# Oryza sativa Os07g0565600 protein (Os07g0565600)

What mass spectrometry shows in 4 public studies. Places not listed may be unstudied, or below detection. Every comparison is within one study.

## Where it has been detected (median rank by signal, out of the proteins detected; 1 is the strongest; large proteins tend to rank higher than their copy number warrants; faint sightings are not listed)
  shoot (Oryza sativa with Rhizoctonia solani); rank 1700 of 4300 (1 study)
  shoot; rank 1700 of 4300 (1 study)
  leaf; rank 2700 of 7500 (3 studies, 1100 to 2800)

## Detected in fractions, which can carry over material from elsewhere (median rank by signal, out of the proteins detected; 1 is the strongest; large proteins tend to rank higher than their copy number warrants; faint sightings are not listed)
  shoot, extracellular vesicles (Oryza sativa with Rhizoctonia solani); rank 950 of 3300 (1 study)